**CE 24:1**

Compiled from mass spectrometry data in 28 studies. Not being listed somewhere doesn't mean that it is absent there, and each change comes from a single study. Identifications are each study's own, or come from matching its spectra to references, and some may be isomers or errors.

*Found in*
- blood plasma (Mus musculus); 4 studies
- blood plasma (Homo sapiens); 3 studies
- Huh-7 Lok cells (Homo sapiens); 2 studies
- MIA PaCa-2 cells (Homo sapiens); 2 studies
- liver (Mus musculus); 2 studies
- CML10C2 cells (Canis lupus familiaris); 1 study
- CML6M cells (Canis lupus familiaris); 1 study
- CMT12 cells (Canis lupus familiaris); 1 study
- CMT27 cells (Canis lupus familiaris); 1 study
- CTAC cells (Canis lupus familiaris); 1 study
- Yamane cells (Canis lupus familiaris); 1 study
- Huh7 cells (Homo sapiens); 1 study
- prostate (Homo sapiens); 1 study
- BE(2) cells (Homo sapiens); 1 study
- CHLA-15 cells (Homo sapiens); 1 study
- blood serum (Homo sapiens); 1 study
- HEK293T cells (Homo sapiens); 1 study
- superior frontal white matter (Homo sapiens); 1 study
- superior parietal white matter (Homo sapiens); 1 study
- A375 cells (Homo sapiens); 1 study
- T-47D cells (Homo sapiens); 1 study
- A549 cells (Homo sapiens); 1 study
- PANC-1 cells (Homo sapiens); 1 study
- HT-1080 cells (Homo sapiens); 1 study
- adrenal gland (Mus musculus); 1 study
- ear skin (Mus musculus); 1 study
- feces (Mus musculus); 1 study
- testis (Mus musculus); 1 study
- heart (Mus musculus); 1 study
- bone marrow-derived macrophages (Mus musculus); 1 study
- heart ventricle (Mus musculus); 1 study
- white adipose tissue (Myotis lucifugus); 1 study
- colon (Rattus norvegicus); 1 study

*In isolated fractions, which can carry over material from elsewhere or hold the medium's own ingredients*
- kidney cortex, mitochondria (Rattus norvegicus); 1 study

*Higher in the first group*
- NRF2 Neh4,5 mutant vs luciferase construct, both with doxycycline — human A549 lung cancer cells with doxycycline-inducible NRF2 shRNA and rescue construct — 1.9x (n=4)
- acetylated LDL preload vs untreated — bone marrow-derived macrophages from male C57BL/6J mice — 170x (n=4)
- TLR3 ligand (48 h) vs untreated — bone marrow-derived macrophages from male C57BL/6J mice — 14x (n=4)
- TLR4 ligand (48 h) vs untreated — bone marrow-derived macrophages from male C57BL/6J mice — 26x (n=4)
- TLR3 ligand (48 h) vs no ligand, both preloaded with acetylated LDL — bone marrow-derived macrophages from male C57BL/6J mice — 1.8x (n=4)
- TLR7 ligand (48 h) vs no ligand, both preloaded with acetylated LDL — bone marrow-derived macrophages from male C57BL/6J mice — 1.8x (n=4)
- TLR3 ligand (24 h) vs untreated — bone marrow-derived macrophages differentiated in culture from C57BL/6J mice — quantified only in TLR3 24 h (n=4)
- TLR4 ligand (24 h) vs untreated — bone marrow-derived macrophages differentiated in culture from C57BL/6J mice — quantified only in TLR4 24 h (n=4)
- TLR3 ligand (48 h) vs untreated — bone marrow-derived macrophages differentiated in culture from C57BL/6J mice — 20x (n=4)
- TLR4 ligand (48 h) vs untreated — bone marrow-derived macrophages differentiated in culture from C57BL/6J mice — 5.6x (n=4)
- TLR3 ligand (48 h) vs untreated — bone marrow-derived macrophages from C57BL/6J mice — 31x (n=4)
- TLR4 ligand (48 h) vs untreated — bone marrow-derived macrophages from C57BL/6J mice — 6.4x (n=4)
- TLR7 ligand (48 h) vs untreated — bone marrow-derived macrophages from C57BL/6J mice — 2.7x (n=4)
- alkylglycerol diet vs standard chow, in non-transgenic mice — ventricles of 26-week-old female mice — 1.7x (n=11)
- palbociclib (200 nM, 7 days) vs DMSO — human MCF-7 breast cancer cells — 6x (n=4)
- giredestrant plus palbociclib (7 days) vs DMSO — human MCF-7 breast cancer cells — 15x (n=4)
- prostate cancer vs adjacent benign tissue — prostate tissue from prostate cancer patients — 2.8x (n=48)
- palbociclib (200 nM, 7 days) vs DMSO — human T-47D breast cancer cells — 1.9x (n=4)

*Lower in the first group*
- doxycycline vs no doxycycline, luciferase construct — human A549 lung cancer cells with doxycycline-inducible NRF2 shRNA and rescue construct — 1.7x (n=4)
- streptozotocin-induced diabetes (16 weeks) vs non-diabetic vehicle — blood plasma of adult male FVB/NJ mice — 2.6x (n=6)
- TLR2 ligand (48 h) vs untreated — bone marrow-derived macrophages from male C57BL/6J mice — quantified only in untreated (n=4)
- TLR9 ligand (48 h) vs untreated — bone marrow-derived macrophages from male C57BL/6J mice — quantified only in untreated (n=4)
- TLR2 ligand (48 h) vs untreated — bone marrow-derived macrophages differentiated in culture from C57BL/6J mice — quantified only in untreated 48 h (n=4)
- TLR9 ligand (48 h) vs untreated — bone marrow-derived macrophages differentiated in culture from C57BL/6J mice — quantified only in untreated 48 h (n=4)
- TLR2 ligand (48 h) vs untreated — bone marrow-derived macrophages from C57BL/6J mice — quantified only in WT untreated (n=4)
- interferon-gamma vs untreated, in IFNAR knockout cells — bone marrow-derived macrophages from C57BL/6J mice, IFNAR knockout — 2.6x (n=4)
- TLR4 ligand vs untreated, in IFNAR knockout cells — bone marrow-derived macrophages from C57BL/6J mice, IFNAR knockout — quantified only in untreated (n=4)
- TLR4 ligand plus interferon-gamma vs untreated, in IFNAR knockout cells — bone marrow-derived macrophages from C57BL/6J mice, IFNAR knockout — 1.7x (n=4)
- fish oil vs no fish oil, both with AOM — colon of rats — 2.8x (n=3)
- giredestrant (1 nM, 7 days) vs DMSO — human T-47D breast cancer cells — 4.2x (n=4)